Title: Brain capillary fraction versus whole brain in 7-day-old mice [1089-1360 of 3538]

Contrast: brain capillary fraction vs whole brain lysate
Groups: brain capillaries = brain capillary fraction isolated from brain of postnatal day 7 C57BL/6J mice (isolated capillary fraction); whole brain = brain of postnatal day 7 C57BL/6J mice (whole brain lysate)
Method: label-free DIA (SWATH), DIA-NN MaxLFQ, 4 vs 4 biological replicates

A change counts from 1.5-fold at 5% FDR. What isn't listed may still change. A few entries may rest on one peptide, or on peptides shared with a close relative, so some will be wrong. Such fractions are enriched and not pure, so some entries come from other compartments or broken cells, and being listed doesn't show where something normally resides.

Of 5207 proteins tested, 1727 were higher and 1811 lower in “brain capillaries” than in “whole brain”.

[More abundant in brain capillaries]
symbol	protein_id	description	factor	consistent_replicates
Ttn	A2ASS6	Titin	4.2×	3/3
Fv4	P11370	Retrovirus-related Env polyprotein from Fv-4 locus	4.2×	4/4
Slc3a2	P10852	Amino acid transporter heavy chain SLC3A2	4.2×	4/4
Imp3	Q921Y2	U3 small nucleolar ribonucleoprotein protein IMP3	4.2×	4/4
Tmem59	Q9QY73	Transmembrane protein 59	4.2×	4/4
Rpl7l1	Q9D8M4	Large ribosomal subunit protein uL30-like 1	4.2×	4/4
Uhrf1	Q8VDF2	E3 ubiquitin-protein ligase UHRF1	4.1×	4/4
Tmpo	Q61033	Lamina-associated polypeptide 2, isoforms alpha/zeta	4.1×	4/4
Nherf2	Q9JHL1	Na(+)/H(+) exchange regulatory cofactor NHE-RF2	4.1×	4/4
Itpr2	Q9Z329	Inositol 1,4,5-trisphosphate-gated calcium channel ITPR2	4.1×	4/4
Grb10	Q60760	Growth factor receptor-bound protein 10	4.1×	4/4
Spcs3	Q6ZWQ7	Signal peptidase complex subunit 3	4.1×	4/4
Noc3l	Q8VI84	Nucleolar complex protein 3 homolog	4.1×	4/4
Ewsr1	Q61545	RNA-binding protein EWS	4.1×	4/4
Acaa2	Q8BWT1	3-ketoacyl-CoA thiolase, mitochondrial	4.1×	4/4
Aoc3	O70423	Amine oxidase [copper-containing] 3	4.1×	4/4
Adam17	Q9Z0F8	Disintegrin and metalloproteinase domain-containing protein 17	4.1×	4/4
Col5a1	O88207	Collagen alpha-1(V) chain	4.1×	4/4
Lyn	P25911	Tyrosine-protein kinase Lyn	4.1×	4/4
Alg3	Q8K2A8	Dol-P-Man:Man(5)GlcNAc(2)-PP-Dol alpha-1,3-mannosyltransferase	4.1×	4/4
Anxa7	Q07076	Annexin A7	4.1×	4/4
Pnisr	A2AJT4	Arginine/serine-rich protein PNISR	4×	4/4
Cd93	O89103	Complement component C1q receptor	4×	4/4
Slc35e1	Q8CD26	Solute carrier family 35 member E1	4×	4/4
Igf2r	Q07113	Cation-independent mannose-6-phosphate receptor	4×	4/4
Ctsz	Q9WUU7	Cathepsin Z	4×	4/4
Apool	Q78IK4	MICOS complex subunit Mic27	4×	4/4
Hmbox1	Q8BJA3	Homeobox-containing protein 1	4×	4/4
Foxp1	P58462	Forkhead box protein P1	4×	4/4
Sec11a	Q9R0P6	Signal peptidase complex catalytic subunit SEC11A	4×	4/4
Zfp384	E9Q1A5	Zinc finger protein 384	4×	4/4
Mxra7	Q9CZH7	Matrix-remodeling-associated protein 7	4×	4/4
H2-Q9	P14431	H-2 class I histocompatibility antigen, Q9 alpha chain	3.9×	4/4
Mpp7	Q8BVD5	MAGUK p55 subfamily member 7	3.9×	4/4
Pdcd11	Q6NS46	Protein RRP5 homolog	3.9×	4/4
Trp53i11	Q4QQM4	Tumor protein p53-inducible protein 11	3.9×	4/4
Ssr1	Q9CY50	Translocon-associated protein subunit alpha	3.9×	4/4
Suclg2	Q9Z2I8	Succinate--CoA ligase [GDP-forming] subunit beta, mitochondrial	3.9×	4/4
Enpp4	Q8BTJ4	Bis(5'-adenosyl)-triphosphatase enpp4	3.9×	4/4
Adam15	O88839	Disintegrin and metalloproteinase domain-containing protein 15	3.9×	4/4
Tspan13	Q9D8C2	Tetraspanin-13	3.9×	4/4
Mta1/Mta3/Mta2	Q8K4B0	Metastasis-associated protein MTA1	3.9×	4/4
Galnt1	O08912	Polypeptide N-acetylgalactosaminyltransferase 1	3.9×	4/4
Krtcap2	Q5RL79	Dolichyl-diphosphooligosaccharide--protein glycosyltransferase subunit KCP2	3.9×	4/4
Macroh2a1	Q9QZQ8	Core histone macro-H2A.1	3.9×	4/4
Moxd1	Q9CXI3	DBH-like monooxygenase protein 1	3.8×	4/4
Ikbip	Q9DBZ1	Inhibitor of nuclear factor kappa-B kinase-interacting protein	3.8×	4/4
Lpp	Q8BFW7	Lipoma-preferred partner homolog	3.8×	4/4
Gtf3c5	Q8R2T8	General transcription factor 3C polypeptide 5	3.8×	4/4
Ostc	Q78XF5	Oligosaccharyltransferase complex subunit OSTC	3.8×	4/4
Nono	Q99K48	Non-POU domain-containing octamer-binding protein	3.8×	4/4
Sparc	P07214	SPARC	3.8×	4/4
Bcap31	Q61335	B-cell receptor-associated protein 31	3.8×	4/4
Sts	P50427	Steryl-sulfatase	3.8×	4/4
Nes	Q6P5H2	Nestin	3.8×	4/4
Ssr3	Q9DCF9	Translocon-associated protein subunit gamma	3.8×	4/4
Alg8	Q6P8H8	Dolichyl pyrophosphate Glc1Man9GlcNAc2 alpha-1,3-glucosyltransferase	3.7×	4/4
Mov10	P23249	Putative helicase MOV-10	3.7×	4/4
Prodh	Q9WU79	Proline dehydrogenase 1, mitochondrial	3.7×	4/4
Ddx18	Q8K363	ATP-dependent RNA helicase DDX18	3.7×	4/4
Leprot	O89013	Leptin receptor gene-related protein	3.7×	3/3
Slc7a11	Q9WTR6	Cystine/glutamate transporter	3.7×	4/4
Rnf213	E9Q555	E3 ubiquitin-protein ligase RNF213	3.7×	4/4
Brd4	Q9ESU6	Bromodomain-containing protein 4	3.7×	4/4
Islr	Q6GU68	Immunoglobulin superfamily containing leucine-rich repeat protein	3.7×	4/4
Nefl/Nefm/Nefh/…	P08551	Neurofilament light polypeptide	3.7×	4/4
Mcfd2	Q8K5B2	Multiple coagulation factor deficiency protein 2 homolog	3.7×	4/4
Prom1	O54990	Prominin-1	3.7×	4/4
Sptlc2	P97363	Serine palmitoyltransferase 2	3.7×	4/4
Nup210	Q9QY81	Nuclear pore membrane glycoprotein 210	3.7×	4/4
Sun1	Q9D666	SUN domain-containing protein 1	3.7×	4/4
Mcm3ap	Q9WUU9	Germinal-center associated nuclear protein	3.7×	4/4
Pxmp4	Q9JJW0	Peroxisomal membrane protein 4	3.7×	4/4
Flnc	Q8VHX6	Filamin-C	3.7×	4/4
Slc30a1	Q60738	Proton-coupled zinc antiporter SLC30A1	3.7×	4/4
Tmed2	Q9R0Q3	Transmembrane emp24 domain-containing protein 2	3.7×	4/4
Dpp7	Q9ET22	Dipeptidyl peptidase 2	3.7×	4/4
C2cd2	E9Q3C1	C2 domain-containing protein 2	3.7×	4/4
Glyr1	Q922P9	Cytokine-like nuclear factor N-PAC	3.7×	4/4
Acads	Q07417	Short-chain specific acyl-CoA dehydrogenase, mitochondrial	3.7×	4/4
Cept1	Q8BGS7	Choline/ethanolaminephosphotransferase 1	3.7×	4/4
Pld1	Q9Z280	Phospholipase D1	3.6×	4/4
Slc12a7	Q9WVL3	Solute carrier family 12 member 7	3.6×	4/4
Far2	Q7TNT2	Fatty acyl-CoA reductase 2	3.6×	4/4
Slc29a1	Q9JIM1	Equilibrative nucleoside transporter 1	3.6×	4/4
Baz1b	Q9Z277	Tyrosine-protein kinase BAZ1B	3.6×	4/4
Parp1	P11103	Poly [ADP-ribose] polymerase 1	3.6×	4/4
Bcam	Q9R069	Basal cell adhesion molecule	3.6×	4/4
Ebna1bp2	Q9D903	Probable rRNA-processing protein EBP2	3.6×	4/4
Cpsf1	Q9EPU4	Cleavage and polyadenylation specificity factor subunit 1	3.6×	4/4
Tpm3/Tpm1/Tpm2	P21107	Tropomyosin alpha-3 chain	3.6×	4/4
Ranbp2	Q9ERU9	E3 SUMO-protein ligase RanBP2	3.6×	4/4
Slc6a12	P31651	Sodium- and chloride-dependent betaine transporter	3.6×	4/4
Slc25a20	Q9Z2Z6	Mitochondrial carnitine/acylcarnitine carrier protein	3.6×	4/4
Hmgxb4	Q80Y32	HMG box domain-containing 4	3.6×	4/4
Exosc2	Q8VBV3	Exosome complex component RRP4	3.6×	4/4
Top1	Q04750	DNA topoisomerase 1	3.6×	4/4
Lrch3	Q8BVU0	DISP complex protein LRCH3	3.6×	4/4
Acta2	P62737	Actin, aortic smooth muscle	3.6×	4/4
Trrap	Q80YV3	Transformation/transcription domain-associated protein	3.6×	4/4
Surf4	Q64310	Surfeit locus protein 4	3.5×	4/4
Snap23	O09044	Synaptosomal-associated protein 23	3.5×	4/4
Smarca1/Smarca5	Q6PGB8	SWI/SNF-related matrix-associated actin-dependent regulator of chromatin subfamily A member 1	3.5×	4/4
Dhx37	Q6NZL1	DEAH (Asp-Glu-Ala-His) box polypeptide 37	3.5×	4/4
Plec	Q9QXS1	Plectin	3.5×	4/4
Cwc15	Q9JHS9	Spliceosome-associated protein CWC15 homolog	3.5×	4/4
Itpr1	P11881	Inositol 1,4,5-trisphosphate-gated calcium channel ITPR1	3.5×	4/4
Thrap3	Q569Z6	Thyroid hormone receptor-associated protein 3	3.5×	4/4
Ints11	Q9CWS4	Integrator complex subunit 11	3.5×	4/4
Cnep1r1	Q3UJ81	Nuclear envelope phosphatase-regulatory subunit 1	3.5×	4/4
Nup37	Q9CWU9	Nucleoporin Nup37	3.5×	4/4
Slc44a1	Q6X893	Choline transporter-like protein 1	3.5×	4/4
Brd1	G5E8P1	Bromodomain-containing protein 1	3.5×	4/4
Tmlhe	Q91ZE0	Trimethyllysine dioxygenase, mitochondrial	3.5×	4/4
Gja1	P23242	Gap junction alpha-1 protein	3.5×	4/4
Utp20	Q5XG71	Small subunit processome component 20 homolog	3.5×	4/4
H1f10	Q80ZM5	H1 histone family, member X	3.5×	4/4
Smpd2	O70572	Sphingomyelin phosphodiesterase 2	3.5×	4/4
H6pd	Q8CFX1	GDH/6PGL endoplasmic bifunctional protein	3.5×	4/4
Dmap1	Q9JI44	DNA methyltransferase 1-associated protein 1	3.4×	4/4
Soat1	Q61263	Sterol O-acyltransferase 1	3.4×	4/4
Lgals1	P16045	Galectin-1	3.4×	4/4
Mmrn2	A6H6E2	Multimerin-2	3.4×	4/4
Slc38a3	Q9DCP2	Sodium-coupled neutral amino acid transporter 3	3.4×	4/4
Arid1b	E9Q4N7	AT-rich interactive domain-containing protein 1B	3.4×	4/4
Ano10	Q8BH79	Anoctamin-10	3.4×	4/4
Slc25a10	Q9QZD8	Mitochondrial dicarboxylate carrier	3.4×	4/4
Tgoln1	Q62313	Trans-Golgi network integral membrane protein 1	3.4×	4/4
Dhx38	Q80X98	RNA helicase	3.4×	3/3
Cdh5	P55284	Cadherin-5	3.4×	4/4
Rbm15	Q0VBL3	RNA-binding protein 15	3.4×	4/4
Acadvl	P50544	Very long-chain specific acyl-CoA dehydrogenase, mitochondrial	3.4×	4/4
Wdr3	Q8BHB4	WD repeat-containing protein 3	3.4×	4/4
Ccdc12	Q8R344	Coiled-coil domain-containing protein 12	3.4×	4/4
Nacc1	Q7TSZ8	Nucleus accumbens-associated protein 1	3.4×	4/4
Ddx21	Q9JIK5	Nucleolar RNA helicase 2	3.4×	4/4

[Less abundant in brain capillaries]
gene	accession	protein	factor	consistent_replicates
Gnl2	Q99LH1	Nucleolar GTP-binding protein 2	5×	4/4
Dlg2	Q91XM9	Disks large homolog 2	5×	4/4
Eno1	P17182	Alpha-enolase	5×	4/4
Ipo4	Q8VI75	Importin-4	5×	4/4
Calm1/Calm2/Calm3	P0DP26	Calmodulin-1	5×	4/4
Arfgef3	Q3UGY8	Brefeldin A-inhibited guanine nucleotide-exchange protein 3	4.9×	4/4
Prdx2	Q61171	Peroxiredoxin-2	4.9×	4/4
Vat1l	Q80TB8	Synaptic vesicle membrane protein VAT-1 homolog-like	4.9×	4/4
Bin1	O08539	Myc box-dependent-interacting protein 1	4.9×	4/4
Casp6	O08738	Caspase-6	4.9×	4/4
Txndc17	Q9CQM5	Thioredoxin domain-containing protein 17	4.9×	4/4
Slc22a17	Q9D9E0	Solute carrier family 22 member 17	4.9×	4/4
Eif1/Eif1b	P48024	Eukaryotic translation initiation factor 1	4.9×	4/4
Gls2	Q571F8	Glutaminase liver isoform, mitochondrial	4.8×	3/3
Cpne4	Q8BLR2	Copine-4	4.8×	4/4
Fntb	Q8K2I1	Protein farnesyltransferase subunit beta	4.8×	2/2
Pcdhga4	Q91XY4	Protocadherin gamma-A4	4.8×	2/2
Brox	Q8K2Q7	BRO1 domain-containing protein BROX	4.8×	3/3
Scg2	Q03517	Secretogranin-2	4.8×	3/3
Septin5	Q9Z2Q6	Septin-5	4.8×	4/4
Pin1	Q9QUR7	Peptidyl-prolyl cis-trans isomerase NIMA-interacting 1	4.8×	3/3
Nars1	Q8BP47	Asparagine--tRNA ligase, cytoplasmic	4.8×	4/4
Ipo7	Q9EPL8	Importin-7	4.8×	4/4
Lrrc57	Q9D1G5	Leucine-rich repeat-containing protein 57	4.8×	4/4
Ncdn	Q9Z0E0	Neurochondrin	4.8×	4/4
Sephs1	Q8BH69	Selenide, water dikinase 1	4.8×	4/4
Ola1	Q9CZ30	Obg-like ATPase 1	4.7×	4/4
Slc6a1	P31648	Sodium- and chloride-dependent GABA transporter 1	4.7×	4/4
Ppp2r5c	Q60996	Serine/threonine-protein phosphatase 2A 56 kDa regulatory subunit gamma isoform	4.7×	4/4
Hsp90ab1	P11499	Heat shock protein HSP 90-beta	4.7×	4/4
Psmg1	Q9JK23	Proteasome assembly chaperone 1	4.7×	3/3
Ahsa1	Q8BK64	Activator of 90 kDa heat shock protein ATPase homolog 1	4.7×	4/4
Olfm1	O88998	Noelin	4.7×	3/3
Slc25a18	Q9DB41	Mitochondrial glutamate carrier 2	4.7×	4/4
Rnf14	Q9JI90	E3 ubiquitin-protein ligase RNF14	4.7×	3/3
Ppid	Q9CR16	Peptidyl-prolyl cis-trans isomerase D	4.7×	4/4
Cntfr	O88507	Ciliary neurotrophic factor receptor subunit alpha	4.7×	3/3
Pafah1b1	P63005	Platelet-activating factor acetylhydrolase IB subunit beta	4.7×	4/4
Gmpr2/Gmpr	Q99L27	GMP reductase 2	4.7×	4/4
Cpne6	Q9Z140	Copine-6	4.7×	4/4
Fkbp4	P30416	Peptidyl-prolyl cis-trans isomerase FKBP4	4.7×	4/4
Ppp2r5b	Q6PD28	Serine/threonine-protein phosphatase 2A 56 kDa regulatory subunit beta isoform	4.7×	4/4
Tmem35a	Q9D328	Novel acetylcholine receptor chaperone	4.7×	4/4
Nmt1/Nmt2	O70310	Glycylpeptide N-tetradecanoyltransferase 1	4.6×	3/3
Inpp1	P49442	Inositol polyphosphate 1-phosphatase	4.6×	4/4
Isoc1	Q91V64	Isochorismatase domain-containing protein 1	4.6×	4/4
Ncs1	Q8BNY6	Neuronal calcium sensor 1	4.6×	3/3
Cpe	Q00493	Carboxypeptidase E	4.6×	4/4
Pdxp	P60487	Chronophin	4.6×	3/3
Adh5	P28474	Alcohol dehydrogenase class-3	4.6×	4/4
Fkbp1a	P26883	Peptidyl-prolyl cis-trans isomerase FKBP1A	4.6×	4/4
Glul	P15105	Glutamine synthetase	4.6×	4/4
AW551984	Q8BGF0	Expressed sequence AW551984	4.6×	4/4
Tpt1	P63028	Translationally-controlled tumor protein	4.6×	4/4
Nme1/Nme2	P15532	Nucleoside diphosphate kinase A	4.6×	4/4
Adam22	Q9R1V6	Disintegrin and metalloproteinase domain-containing protein 22	4.6×	3/3
Dmxl2	Q8BPN8	DmX-like protein 2	4.6×	4/4
Srm	Q64674	Spermidine synthase	4.5×	4/4
Gpr37l1	Q99JG2	G-protein coupled receptor 37-like 1	4.5×	3/3
Gmps	Q3THK7	GMP synthase [glutamine-hydrolyzing]	4.5×	4/4
Zc2hc1a	Q8BJH1	Zinc finger C2HC domain-containing protein 1A	4.5×	4/4
Pdcd5	P56812	Programmed cell death protein 5	4.5×	4/4
Cds1	P98191	Phosphatidate cytidylyltransferase 1	4.5×	2/2
Uchl3	Q9JKB1	Ubiquitin carboxyl-terminal hydrolase isozyme L3	4.5×	3/3
Dner	Q8JZM4	Delta and Notch-like epidermal growth factor-related receptor	4.5×	2/2
Nsf	P46460	Vesicle-fusing ATPase	4.5×	4/4
Lrrc47	Q505F5	Leucine-rich repeat-containing protein 47	4.5×	4/4
Pfdn2	O70591	Prefoldin subunit 2	4.5×	4/4
Pou3f2	P31360	POU domain, class 3, transcription factor 2	4.5×	2/2
Fnta	Q61239	Protein farnesyltransferase/geranylgeranyltransferase type-1 subunit alpha	4.5×	2/2
Madd	Q80U28	MAP kinase-activating death domain protein	4.5×	2/2
Synj1	Q8CHC4	Synaptojanin-1	4.5×	4/4
Akap7	Q7TN79	A-kinase anchor protein 7 isoform gamma	4.5×	4/4
Cand1	Q6ZQ38	Cullin-associated NEDD8-dissociated protein 1	4.5×	4/4
Naa50	Q6PGB6	N-alpha-acetyltransferase 50	4.5×	2/2
Bdh1	Q80XN0	D-beta-hydroxybutyrate dehydrogenase, mitochondrial	4.5×	4/4
Add2/Add1	Q9QYB8	Beta-adducin	4.5×	3/3
Lancl2	Q9JJK2	LanC-like protein 2	4.5×	4/4
Syt7	Q9R0N7	Synaptotagmin-7	4.4×	4/4
Vps35	Q9EQH3	Vacuolar protein sorting-associated protein 35	4.4×	4/4
Csk	P41241	Tyrosine-protein kinase CSK	4.4×	4/4
Dbn1	Q9QXS6	Drebrin	4.4×	4/4
Cd200	O54901	OX-2 membrane glycoprotein	4.4×	4/4
Grk2	Q99MK8	Beta-adrenergic receptor kinase 1	4.4×	4/4
Cntn6	Q9JMB8	Contactin-6	4.4×	2/2
Hsph1	Q61699	Heat shock protein 105 kDa	4.4×	4/4
Astn1	Q61137	Astrotactin-1	4.4×	4/4
Hspa4l/Hspa4/Hsph1	P48722	Heat shock 70 kDa protein 4L	4.4×	4/4
Mvd	Q99JF5	Diphosphomevalonate decarboxylase	4.3×	3/3
Cadps	Q80TJ1	Calcium-dependent secretion activator 1	4.3×	4/4
Prune1	Q8BIW1	Exopolyphosphatase PRUNE1	4.3×	4/4
Ankrd13d	Q6PD24	Ankyrin repeat domain-containing protein 13D	4.3×	3/3
Asns	Q61024	Asparagine synthetase [glutamine-hydrolyzing]	4.3×	4/4
Pgp	Q8CHP8	Glycerol-3-phosphate phosphatase	4.3×	4/4
Stk39	Q9Z1W9	STE20/SPS1-related proline-alanine-rich protein kinase	4.3×	3/3
Slc1a2	P43006	Excitatory amino acid transporter 2	4.3×	4/4
Spock1	Q62288	Testican-1	4.3×	2/2
Ogfr	Q99PG2	Opioid growth factor receptor	4.3×	4/4
Akr1e2	Q9DCT1	1,5-anhydro-D-fructose reductase	4.3×	4/4
Eef2	P58252	Elongation factor 2	4.3×	4/4
Prdx6	O08709	Peroxiredoxin-6	4.3×	4/4
Pdxk	Q8K183	Pyridoxal kinase	4.3×	4/4
Cacna2d2	Q6PHS9	Voltage-dependent calcium channel subunit alpha-2/delta-2	4.2×	4/4
Pex19	Q8VCI5	Peroxisomal biogenesis factor 19	4.2×	2/2
Guk1	Q64520	Guanylate kinase	4.2×	2/2
Mblac2	Q8BL86	Acyl-coenzyme A thioesterase MBLAC2	4.2×	4/4
Srgap3	Q812A2	SLIT-ROBO Rho GTPase-activating protein 3	4.2×	4/4
Gspt1	Q8R050	Eukaryotic peptide chain release factor GTP-binding subunit ERF3A	4.2×	4/4
Igsf8	Q8R366	Immunoglobulin superfamily member 8	4.2×	4/4
Them4	Q3UUI3	Acyl-coenzyme A thioesterase THEM4	4.2×	4/4
Mpp2	Q9WV34	MAGUK p55 subfamily member 2	4.2×	4/4
Cacna2d1	O08532	Voltage-dependent calcium channel subunit alpha-2/delta-1	4.2×	4/4
Clip3	B9EHT4	CAP-Gly domain-containing linker protein 3	4.2×	3/3
Kif1a/Kif1b	P33173	Kinesin-like protein KIF1A	4.2×	2/2
Fhl1	P97447	Four and a half LIM domains protein 1	4.2×	3/3
Ube2d1/Ube2d2	P61080	Ubiquitin-conjugating enzyme E2 D1	4.2×	3/3
Gpi	P06745	Glucose-6-phosphate isomerase	4.2×	4/4
Fkbp3	Q62446	Peptidyl-prolyl cis-trans isomerase FKBP3	4.2×	4/4
Sestd1	Q80UK0	SEC14 domain and spectrin repeat-containing protein 1	4.2×	3/3
Ctps1	P70698	CTP synthase 1	4.2×	4/4
Gars1	Q9CZD3	Glycine--tRNA ligase	4.2×	4/4
Pygb/Pygm	Q8CI94	Glycogen phosphorylase, brain form	4.2×	4/4
Sarm1	Q6PDS3	NAD(+) hydrolase SARM1	4.2×	4/4
Lgalsl	Q8VED9	Galectin-related protein	4.2×	2/2
Yars1	Q91WQ3	Tyrosine--tRNA ligase, cytoplasmic	4.2×	4/4
Efnb3	O35393	Ephrin-B3	4.2×	2/2
Otub1	Q7TQI3	Ubiquitin thioesterase OTUB1	4.2×	4/4
Dnajc7	Q9QYI3	DnaJ homolog subfamily C member 7	4.2×	4/4
Rab4a/Rab4b	P56371	Ras-related protein Rab-4A	4.2×	4/4
Camk1d/Camk1	Q8BW96	Calcium/calmodulin-dependent protein kinase type 1D	4.2×	2/2
Atp6v1d	P57746	V-type proton ATPase subunit D	4.2×	4/4
Adss2	P46664	Adenylosuccinate synthetase isozyme 2	4.2×	4/4
Ubxn6	Q99PL6	UBX domain-containing protein 6	4.2×	3/3
Rhoa	Q9QUI0	Transforming protein RhoA	4.2×	4/4
Ap3b2	Q9JME5	AP-3 complex subunit beta-2	4.2×	4/4
Pgd	Q9DCD0	6-phosphogluconate dehydrogenase, decarboxylating	4.2×	4/4